== Gallus gallus small monomeric GTPase (cRac1A) ==

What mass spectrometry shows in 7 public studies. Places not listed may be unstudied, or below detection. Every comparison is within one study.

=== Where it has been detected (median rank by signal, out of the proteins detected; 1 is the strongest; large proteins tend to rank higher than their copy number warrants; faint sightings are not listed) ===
DT40 cells [#610 of 6100 (1 study)]
chondrogenic micromass culture [#620 of 5900 (1 study)]
skeletal muscle [#630 of 1000 (1 study)]
breast muscle [#820 of 1300 (1 study)]
liver [#850 of 1200 (1 study)]
bursa of Fabricius (Gallus gallus with Reticuloendotheliosis virus) [#1900 of 5600 (1 study)]

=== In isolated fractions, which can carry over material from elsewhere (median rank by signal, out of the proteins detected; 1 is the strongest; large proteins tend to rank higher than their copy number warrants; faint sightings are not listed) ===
pectoralis major muscle, sarcoplasmic reticulum [#170 of 1700 (1 study)]

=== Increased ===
day 15 vs day 1 of chondrogenic culture — chondrogenic micromass cultures from chicken embryonic limb bud chondroprogenitor cells — 2.1× (n=3)
day 6 vs day 1 of chondrogenic culture — chondrogenic micromass cultures from chicken embryonic limb bud chondroprogenitor cells — 1.9× (n=3)

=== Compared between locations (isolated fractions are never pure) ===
migrasomes (collagen) vs cell body — Gallus gallus embryo cells — 2× higher (n=3)